## Protein abundance in human MelJuso melanoma cells under DMSO vehicle treatment (1 to 341 of 3417)

MelJuso is a human melanoma cell line grown in serum-supplemented culture. These cells received only the DMSO vehicle for 20 hours and serve as the untreated reference in a study of rocaglamide A and the MEK inhibitor PD184352. Rocaglamide A blocks the eIF4A helicase of the eIF4F translation-initiation complex. PD184352 blocks MEK kinases in the MAPK signalling pathway. Whole cells were lysed in SDS, digested with trypsin and analysed by label-free LC-MS/MS.

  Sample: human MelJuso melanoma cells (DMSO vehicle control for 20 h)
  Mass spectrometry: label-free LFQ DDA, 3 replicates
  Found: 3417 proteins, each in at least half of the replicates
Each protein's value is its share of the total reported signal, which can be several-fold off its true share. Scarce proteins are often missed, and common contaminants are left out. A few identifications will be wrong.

Gene	Name	Share (%)	Seen in
ACTG1	Actin, cytoplasmic 2	3.7	3/3
H4C1	Histone H4	2.1	3/3
H3C15	Histone H3.2	1.7	3/3
H2BC4/H2BC12/H2BC14/…	Histone H2B type 1-C/E/F/G/I	1.5	3/3
EEF1A1/EEF1A1P5	Elongation factor 1-alpha 1	1.5	3/3
H2AX/H2AC1	Histone H2AX	1.4	3/3
PLEC	Plectin	1.3	3/3
HSP90AB1	Heat shock protein HSP 90-beta	1.3	3/3
VIM	Vimentin	1.2	3/3
PKM	Pyruvate kinase PKM	1	3/3
LMNA	Prelamin-A/C	1	3/3
AHNAK	Neuroblast differentiation-associated protein AHNAK	0.96	3/3
ENO1	Alpha-enolase	0.95	3/3
HSPA8	Heat shock cognate 71 kDa protein	0.84	3/3
ANXA2	Annexin A2	0.81	3/3
ACTN4	Alpha-actinin-4	0.68	3/3
TUBA1B/TUBA4A	Tubulin alpha-1B chain	0.65	3/3
FLNA	Filamin-A	0.6	3/3
LDHA	L-lactate dehydrogenase A chain	0.59	3/3
TUBB4B	Tubulin beta-4B chain	0.56	3/3
EEF2	Elongation factor 2	0.55	3/3
PRKDC	DNA-dependent protein kinase catalytic subunit	0.49	3/3
S100A6	Protein S100-A6	0.49	3/3
HSP90B1	Endoplasmin	0.49	3/3
EIF4A1	Eukaryotic initiation factor 4A-I	0.45	3/3
HNRNPA2B1	Heterogeneous nuclear ribonucleoproteins A2/B1	0.45	3/3
NPM1	Nucleophosmin	0.45	3/3
FLNB	Filamin-B	0.44	3/3
CFL1	Cofilin-1	0.42	3/3
PRDX1	Peroxiredoxin-1	0.42	3/3
GAPDH	Glyceraldehyde-3-phosphate dehydrogenase	0.41	3/3
CLTC	Clathrin heavy chain 1	0.4	3/3
HSP90AA1	Heat shock protein HSP 90-alpha	0.39	3/3
ANXA1	Annexin A1	0.39	3/3
HSPD1	60 kDa heat shock protein, mitochondrial	0.38	3/3
HSPA5	Endoplasmic reticulum chaperone BiP	0.38	3/3
MYH9	Myosin-9	0.36	3/3
PFN1	Profilin-1	0.34	3/3
NCL	Nucleolin	0.34	3/3
RPS4X	Small ribosomal subunit protein eS4, X isoform	0.33	3/3
PPIA	Peptidyl-prolyl cis-trans isomerase A	0.33	3/3
TPI1	Triosephosphate isomerase	0.33	3/3
PGK1	Phosphoglycerate kinase 1	0.33	3/3
MDH2	Malate dehydrogenase, mitochondrial	0.32	3/3
HNRNPA1	Heterogeneous nuclear ribonucleoprotein A1	0.32	3/3
ATP5F1B	ATP synthase F(1) complex subunit beta, mitochondrial	0.32	3/3
CALR	Calreticulin	0.32	3/3
LDHB	L-lactate dehydrogenase B chain	0.32	3/3
H1-3	Histone H1.3	0.31	3/3
HNRNPK	Heterogeneous nuclear ribonucleoprotein K	0.3	3/3
TKT	Transketolase	0.3	3/3
VCP	Transitional endoplasmic reticulum ATPase	0.29	3/3
ALDOA	Fructose-bisphosphate aldolase A	0.28	3/3
SLC25A6	ADP/ATP translocase 3	0.28	3/3
SFPQ	Splicing factor, proline- and glutamine-rich	0.27	3/3
HNRNPU	Heterogeneous nuclear ribonucleoprotein U	0.26	3/3
DHX9	ATP-dependent RNA helicase A	0.26	3/3
RPL4	Large ribosomal subunit protein uL4	0.26	3/3
GANAB	Neutral alpha-glucosidase AB	0.26	3/3
ATP5F1A	ATP synthase F(1) complex subunit alpha, mitochondrial	0.26	3/3
SLC3A2	Amino acid transporter heavy chain SLC3A2	0.26	3/3
RPS3	Small ribosomal subunit protein uS3	0.26	3/3
PYGB	Glycogen phosphorylase, brain form	0.25	3/3
RPL6	Large ribosomal subunit protein eL6	0.25	3/3
RPS27A/UBA52/UBB/…	Ubiquitin-ribosomal protein eS31 fusion protein	0.24	3/3
PDIA3	Protein disulfide-isomerase A3	0.24	3/3
EEF1G	Elongation factor 1-gamma	0.24	3/3
TUFM	Elongation factor Tu, mitochondrial	0.24	3/3
MSN	Moesin	0.23	3/3
HSPA9	Stress-70 protein, mitochondrial	0.23	3/3
RPSA	Small ribosomal subunit protein uS2	0.23	3/3
RPS2	Small ribosomal subunit protein uS5	0.23	3/3
TUBB	Tubulin beta chain	0.22	3/3
RPLP0/RPLP0P6	Large ribosomal subunit protein uL10	0.22	3/3
ANXA5	Annexin A5	0.22	3/3
HNRNPM	Heterogeneous nuclear ribonucleoprotein M	0.22	3/3
PRDX6	Peroxiredoxin-6	0.22	3/3
FASN	Fatty acid synthase	0.21	3/3
YWHAZ	14-3-3 protein zeta/delta	0.21	3/3
PPIB	Peptidyl-prolyl cis-trans isomerase B	0.21	3/3
P4HB	Protein disulfide-isomerase	0.2	3/3
CCT8	T-complex protein 1 subunit theta	0.2	3/3
PLOD2	Procollagen-lysine,2-oxoglutarate 5-dioxygenase 2	0.2	3/3
IMPDH2	Inosine-5'-monophosphate dehydrogenase 2	0.19	3/3
NME1	Nucleoside diphosphate kinase A	0.19	3/3
CCT2	T-complex protein 1 subunit beta	0.19	3/3
DDX5	Probable ATP-dependent RNA helicase DDX5	0.19	3/3
UBA1	Ubiquitin-like modifier-activating enzyme 1	0.19	3/3
XRCC6	X-ray repair cross-complementing protein 6	0.19	3/3
HNRNPC	Heterogeneous nuclear ribonucleoproteins C1/C2	0.19	3/3
SPTAN1	Spectrin alpha chain, non-erythrocytic 1	0.19	3/3
PRKCSH	Glucosidase 2 subunit beta	0.19	3/3
IQGAP1	Ras GTPase-activating-like protein IQGAP1	0.18	3/3
H2BC21/H2BC11/H2BC3	Histone H2B type 2-E	0.18	3/3
CANX	Calnexin	0.18	3/3
RPL7	Large ribosomal subunit protein uL30	0.18	3/3
ACTBL2	Beta-actin-like protein 2	0.18	2/3
RPS9	Small ribosomal subunit protein uS4	0.18	3/3
ILF3	Interleukin enhancer-binding factor 3	0.18	3/3
RACK1	Small ribosomal subunit protein RACK1	0.17	3/3
SYNCRIP	Heterogeneous nuclear ribonucleoprotein Q	0.17	3/3
RPS3A	Small ribosomal subunit protein eS1	0.17	3/3
CCT5	T-complex protein 1 subunit epsilon	0.17	3/3
TAGLN2	Transgelin-2	0.17	3/3
RPL13	Large ribosomal subunit protein eL13	0.17	3/3
HSPA1B/HSPA1A	Heat shock 70 kDa protein 1B	0.17	3/3
TLN1	Talin-1	0.16	3/3
HNRNPD	Heterogeneous nuclear ribonucleoprotein D0	0.16	3/3
YWHAE	14-3-3 protein epsilon	0.16	3/3
PARP1	Poly [ADP-ribose] polymerase 1	0.16	3/3
NONO	Non-POU domain-containing octamer-binding protein	0.15	3/3
PRPF8	Pre-mRNA-processing-splicing factor 8	0.15	3/3
RPS8	Small ribosomal subunit protein eS8	0.15	3/3
CCT4	T-complex protein 1 subunit delta	0.15	3/3
RPS13	Small ribosomal subunit protein uS15	0.15	3/3
HNRNPH1	Heterogeneous nuclear ribonucleoprotein H	0.15	3/3
CCT3	T-complex protein 1 subunit gamma	0.15	3/3
PABPC1	Polyadenylate-binding protein 1	0.15	3/3
SPTBN1	Spectrin beta chain, non-erythrocytic 1	0.15	3/3
RPS11	Small ribosomal subunit protein uS17	0.15	3/3
RPS18	Small ribosomal subunit protein uS13	0.15	3/3
MATR3	Matrin-3	0.15	3/3
EPRS1	Bifunctional glutamate/proline--tRNA ligase	0.14	3/3
XRCC5	X-ray repair cross-complementing protein 5	0.14	3/3
LRPPRC	Leucine-rich PPR motif-containing protein, mitochondrial	0.14	3/3
CCT7	T-complex protein 1 subunit eta	0.14	3/3
ANPEP	Aminopeptidase N	0.14	3/3
H3-7	Histone H3-7	0.14	3/3
DDX3X/DDX3Y	ATP-dependent RNA helicase DDX3X	0.14	3/3
RPL3	Large ribosomal subunit protein uL3	0.14	3/3
PGAM1	Phosphoglycerate mutase 1	0.14	3/3
DDX21	Nucleolar RNA helicase 2	0.14	3/3
EIF5A/EIF5AL1/EIF5A2	Eukaryotic translation initiation factor 5A-1	0.14	3/3
CCT6A	T-complex protein 1 subunit zeta	0.14	3/3
RPL14	Large ribosomal subunit protein eL14	0.14	3/3
KPNB1	Importin subunit beta-1	0.14	3/3
MYOF	Myoferlin	0.14	3/3
MAGEA4	Melanoma-associated antigen 4	0.14	3/3
SNRNP200	U5 small nuclear ribonucleoprotein 200 kDa helicase	0.13	3/3
GPI	Glucose-6-phosphate isomerase	0.13	3/3
LMNB1	Lamin-B1	0.13	3/3
PHB2	Prohibitin-2	0.13	3/3
RPS6	Small ribosomal subunit protein eS6	0.13	3/3
ACTN1	Alpha-actinin-1	0.13	3/3
RPS19	Small ribosomal subunit protein eS19	0.13	3/3
TCP1	T-complex protein 1 subunit alpha	0.13	3/3
RPL5	Large ribosomal subunit protein uL18	0.13	3/3
DDX39B	Spliceosome RNA helicase DDX39B	0.13	3/3
TPM4	Tropomyosin alpha-4 chain	0.13	3/3
PTBP1	Polypyrimidine tract-binding protein 1	0.13	3/3
STIP1	Stress-induced-phosphoprotein 1	0.13	3/3
RPS16	Small ribosomal subunit protein uS9	0.13	3/3
CALM3/CALM2/CALM1	Calmodulin-3	0.13	3/3
RPL10A	Large ribosomal subunit protein uL1	0.13	3/3
PA2G4	Proliferation-associated protein 2G4	0.13	3/3
ALDH1A3	Retinaldehyde dehydrogenase 3	0.13	3/3
HSPA6	Heat shock 70 kDa protein 6	0.12	3/3
HNRNPR	Heterogeneous nuclear ribonucleoprotein R	0.12	3/3
HSPE1	10 kDa heat shock protein, mitochondrial	0.12	3/3
SND1	Staphylococcal nuclease domain-containing protein 1	0.12	3/3
DYNC1H1	Cytoplasmic dynein 1 heavy chain 1	0.12	3/3
HSPA4	Heat shock 70 kDa protein 4	0.12	3/3
RPL17	Large ribosomal subunit protein uL22	0.12	3/3
CAP1	Adenylyl cyclase-associated protein 1	0.12	3/3
PHB1	Prohibitin 1	0.12	3/3
PDIA6	Protein disulfide-isomerase A6	0.12	3/3
RPL15	Large ribosomal subunit protein eL15	0.12	3/3
HNRNPL	Heterogeneous nuclear ribonucleoprotein L	0.12	3/3
RPL7A	Large ribosomal subunit protein eL8	0.12	3/3
PHGDH	D-3-phosphoglycerate dehydrogenase	0.11	3/3
GDI2	Rab GDP dissociation inhibitor beta	0.11	3/3
RPL23A	Large ribosomal subunit protein uL23	0.11	3/3
GOT2	Aspartate aminotransferase, mitochondrial	0.11	3/3
RAN	GTP-binding nuclear protein Ran	0.11	3/3
HYOU1	Hypoxia up-regulated protein 1	0.11	3/3
NUMA1	Nuclear mitotic apparatus protein 1	0.11	3/3
PAICS	Bifunctional phosphoribosylaminoimidazole carboxylase/phosphoribosylaminoimidazole succinocarboxamide synthetase	0.11	3/3
RPS14	Small ribosomal subunit protein uS11	0.11	3/3
TRIM28	Transcription intermediary factor 1-beta	0.11	3/3
RPL13A	Large ribosomal subunit protein uL13	0.11	3/3
SERBP1	SERPINE1 mRNA-binding protein 1	0.11	3/3
FSCN1	Fascin	0.1	3/3
RPS20	Small ribosomal subunit protein uS10	0.1	3/3
VCL	Vinculin	0.1	3/3
iRT-fusion-cRAP		0.1	3/3
EIF3A	Eukaryotic translation initiation factor 3 subunit A	0.1	3/3
CACYBP	Calcyclin-binding protein	0.1	3/3
RPL27	Large ribosomal subunit protein eL27	0.1	3/3
IMMT	MICOS complex subunit MIC60	0.1	3/3
ILF2	Interleukin enhancer-binding factor 2	0.1	3/3
XPO1	Exportin-1	0.1	3/3
SHMT2	Serine hydroxymethyltransferase, mitochondrial	0.1	3/3
RPL12	Large ribosomal subunit protein uL11	0.1	3/3
VDAC1	Non-selective voltage-gated ion channel VDAC1	0.1	3/3
YWHAQ	14-3-3 protein theta	0.1	3/3
PDIA4	Protein disulfide-isomerase A4	0.099	3/3
ATP1A1	Sodium/potassium-transporting ATPase subunit alpha-1	0.097	3/3
ATP2A2	Sarcoplasmic/endoplasmic reticulum calcium ATPase 2	0.097	3/3
ARHGDIA	Rho GDP-dissociation inhibitor 1	0.096	3/3
LGALS1	Galectin-1	0.096	3/3
SET	Protein SET	0.096	3/3
TMEM63A	Mechanosensitive cation channel TMEM63A	0.095	3/3
ARF1	ADP-ribosylation factor 1	0.095	3/3
HSPH1	Heat shock protein 105 kDa	0.095	3/3
GARS1	Glycine--tRNA ligase	0.093	3/3
SUPT16H	FACT complex subunit SPT16	0.093	3/3
RPN1	Dolichyl-diphosphooligosaccharide--protein glycosyltransferase subunit 1	0.093	3/3
NAP1L1	Nucleosome assembly protein 1-like 1	0.092	3/3
PCBP2	Poly(rC)-binding protein 2	0.091	3/3
NOL11	Nucleolar protein 11	0.091	3/3
TARS1	Threonine--tRNA ligase 1, cytoplasmic	0.091	3/3
IARS1	Isoleucine--tRNA ligase, cytoplasmic	0.091	3/3
AARS1	Alanine--tRNA ligase, cytoplasmic	0.091	3/3
RUVBL1	RuvB-like 1	0.09	3/3
RARS1	Arginine--tRNA ligase, cytoplasmic	0.09	3/3
NME2/NME2P1	Nucleoside diphosphate kinase B	0.09	3/3
SLC25A3	Solute carrier family 25 member 3	0.089	3/3
ACADVL	Very long-chain specific acyl-CoA dehydrogenase, mitochondrial	0.089	3/3
RPL36	Large ribosomal subunit protein eL36	0.089	3/3
CD44	CD44 antigen	0.088	3/3
RUVBL2	RuvB-like 2	0.087	3/3
GLUD1	Glutamate dehydrogenase 1, mitochondrial	0.087	3/3
RPS7	Small ribosomal subunit protein eS7	0.086	3/3
HNRNPA3	Heterogeneous nuclear ribonucleoprotein A3	0.086	3/3
C1QBP	Complement component 1 Q subcomponent-binding protein, mitochondrial	0.085	3/3
CAND1	Cullin-associated NEDD8-dissociated protein 1	0.085	3/3
YWHAB	14-3-3 protein beta/alpha	0.085	3/3
SF3B3	Splicing factor 3B subunit 3	0.085	3/3
RPL11	Large ribosomal subunit protein uL5	0.085	3/3
YARS1	Tyrosine--tRNA ligase, cytoplasmic	0.084	3/3
MYL6	Myosin light polypeptide 6	0.084	3/3
TPM3	Tropomyosin alpha-3 chain	0.084	3/3
RPS12	Small ribosomal subunit protein eS12	0.084	3/3
SF3B1	Splicing factor 3B subunit 1	0.083	3/3
H1-5	Histone H1.5	0.082	3/3
EFTUD2	116 kDa U5 small nuclear ribonucleoprotein component	0.081	3/3
SLC25A5	ADP/ATP translocase 2	0.081	3/3
RPL32	Large ribosomal subunit protein eL32	0.08	3/3
SRSF1	Serine/arginine-rich splicing factor 1	0.08	3/3
HNRNPUL2	Heterogeneous nuclear ribonucleoprotein U-like protein 2	0.08	3/3
RPL18	Large ribosomal subunit protein eL18	0.08	3/3
ACLY	ATP-citrate synthase	0.08	3/3
PPP2R1A	Serine/threonine-protein phosphatase 2A 65 kDa regulatory subunit A alpha isoform	0.08	3/3
COPA	Coatomer subunit alpha	0.079	3/3
CS	Citrate synthase, mitochondrial	0.079	3/3
RPL10	Large ribosomal subunit protein uL16	0.079	3/3
NARS1	Asparagine--tRNA ligase, cytoplasmic	0.079	3/3
RPS25	Small ribosomal subunit protein eS25	0.078	3/3
KHSRP	Far upstream element-binding protein 2	0.077	3/3
MYBBP1A	Myb-binding protein 1A	0.077	3/3
PCNA	Proliferating cell nuclear antigen	0.077	3/3
RPS15A	Small ribosomal subunit protein uS8	0.077	3/3
TSNAX	Translin-associated protein X	0.077	3/3
RPL26	Large ribosomal subunit protein uL24	0.076	3/3
FH	Fumarate hydratase, mitochondrial	0.076	3/3
RPLP1	Large ribosomal subunit protein P1	0.076	3/3
RPS5	Small ribosomal subunit protein uS7	0.076	3/3
G3BP1	Ras GTPase-activating protein-binding protein 1	0.075	3/3
RPL9	Large ribosomal subunit protein uL6	0.075	3/3
RPL21	Large ribosomal subunit protein eL21	0.075	3/3
CALU	Calumenin	0.074	3/3
HNRNPA0	Heterogeneous nuclear ribonucleoprotein A0	0.074	3/3
DHX15	ATP-dependent RNA helicase DHX15	0.074	3/3
MACROH2A1	Core histone macro-H2A.1	0.074	3/3
TOP1	DNA topoisomerase 1	0.073	3/3
CYCS	Cytochrome c	0.073	3/3
HMGB1/HMGB1P1	High mobility group protein B1	0.073	3/3
HADHA	Trifunctional enzyme subunit alpha, mitochondrial	0.073	3/3
GSTP1	Glutathione S-transferase P	0.072	3/3
MTAP	S-methyl-5'-thioadenosine phosphorylase	0.071	3/3
RSL1D1	Ribosomal L1 domain-containing protein 1	0.071	3/3
EIF3C/EIF3CL	Eukaryotic translation initiation factor 3 subunit C	0.071	3/3
HNRNPDL	Heterogeneous nuclear ribonucleoprotein D-like	0.071	3/3
KHDRBS1	KH domain-containing, RNA-binding, signal transduction-associated protein 1	0.071	3/3
RPS10/RPS10P5	Small ribosomal subunit protein eS10	0.071	3/3
LARS1	Leucine--tRNA ligase, cytoplasmic	0.071	3/3
RPL22	Large ribosomal subunit protein eL22	0.071	3/3
ATIC	Bifunctional purine biosynthesis protein ATIC	0.071	3/3
RAB7A	Ras-related protein Rab-7a	0.071	3/3
ANXA6	Annexin A6	0.071	3/3
KARS1	Lysine--tRNA ligase	0.07	3/3
PFKP	ATP-dependent 6-phosphofructokinase, platelet type	0.07	3/3
PARK7	Parkinson disease protein 7	0.07	3/3
RPL8	Large ribosomal subunit protein uL2	0.07	3/3
SRSF3	Serine/arginine-rich splicing factor 3	0.07	3/3
SF3B2	Splicing factor 3B subunit 2	0.07	3/3
PSMD2	26S proteasome non-ATPase regulatory subunit 2	0.069	3/3
EIF4G1	Eukaryotic translation initiation factor 4 gamma 1	0.069	3/3
TGM2	Protein-glutamine gamma-glutamyltransferase 2	0.069	3/3
PSMD11	26S proteasome non-ATPase regulatory subunit 11	0.069	3/3
EEF1D	Elongation factor 1-delta	0.068	3/3
HDGF	Hepatoma-derived growth factor	0.068	3/3
PRDX2	Peroxiredoxin-2	0.068	3/3
YWHAG	14-3-3 protein gamma	0.068	3/3
UBE2N/UBE2NL	Ubiquitin-conjugating enzyme E2 N	0.068	3/3
CKAP4	Cytoskeleton-associated protein 4	0.068	3/3
RPL27A	Large ribosomal subunit protein uL15	0.068	3/3
EIF2S3/EIF2S3B	Eukaryotic translation initiation factor 2 subunit 3	0.067	3/3
WDR1	WD repeat-containing protein 1	0.067	3/3
PRMT1	Protein arginine N-methyltransferase 1	0.066	3/3
RPL35A	Large ribosomal subunit protein eL33	0.066	3/3
CHD4	Chromodomain-helicase-DNA-binding protein 4	0.066	3/3
GCN1	Stalled ribosome sensor GCN1	0.066	3/3
RPL28	Large ribosomal subunit protein eL28	0.066	3/3
EIF3B	Eukaryotic translation initiation factor 3 subunit B	0.065	3/3
TXN	Thioredoxin	0.065	3/3
CAD	Multifunctional protein CAD	0.065	3/3
FUS	RNA-binding protein FUS	0.065	3/3
RRP12	RRP12-like protein	0.064	3/3
NOP58	Nucleolar protein 58	0.064	3/3
RAB1A	Ras-related protein Rab-1A	0.064	3/3
DARS1	Aspartate--tRNA ligase, cytoplasmic	0.064	3/3
AK2	Adenylate kinase 2, mitochondrial	0.063	3/3
RPL23	Large ribosomal subunit protein uL14	0.063	3/3
RPN2	Dolichyl-diphosphooligosaccharide--protein glycosyltransferase subunit 2	0.063	3/3
NOP56	Nucleolar protein 56	0.063	3/3
PSMA7	Proteasome subunit alpha type-7	0.063	3/3
DPYSL2	Dihydropyrimidinase-related protein 2	0.062	3/3
DDB1	DNA damage-binding protein 1	0.062	3/3
FBL	rRNA 2'-O-methyltransferase fibrillarin	0.062	3/3
MTHFD1	C-1-tetrahydrofolate synthase, cytoplasmic	0.062	3/3
PSAT1	Phosphoserine aminotransferase	0.062	3/3
FUBP1	Far upstream element-binding protein 1	0.062	3/3
QARS1	Glutamine--tRNA ligase	0.061	3/3
MYO1C	Unconventional myosin-Ic	0.061	3/3
EIF4A3	Eukaryotic initiation factor 4A-III	0.061	3/3
HNRNPF	Heterogeneous nuclear ribonucleoprotein F	0.061	3/3
AHCY	Adenosylhomocysteinase	0.061	3/3
RPL30	Large ribosomal subunit protein eL30	0.06	3/3
CAVIN1	Caveolae-associated protein 1	0.06	3/3
SNRPD3	Small nuclear ribonucleoprotein Sm D3	0.06	3/3
CLIC1	Chloride intracellular channel protein 1	0.06	3/3
KTN1	Kinectin	0.059	3/3
LONP1	Lon protease homolog, mitochondrial	0.059	3/3
TUBB8/TUBB8B	Tubulin beta-8 chain	0.059	3/3
FKBP4	Peptidyl-prolyl cis-trans isomerase FKBP4	0.058	3/3
SF3A1	Splicing factor 3A subunit 1	0.057	3/3
TRAP1	Heat shock protein 75 kDa, mitochondrial	0.057	3/3
RPLP2	Large ribosomal subunit protein P2	0.057	3/3
S100A11	Protein S100-A11	0.057	3/3
IPO5	Importin-5	0.057	3/3

Cytoplasmic actin, core histones, vimentin, plectin, chaperones and glycolytic enzymes such as pyruvate kinase, enolase and lactate dehydrogenase lead the list, as expected for proliferating cultured cells. The high vimentin fits the mesenchymal character of melanoma cells. The strong histone signal reflects the whole-cell SDS lysis, which solubilises chromatin.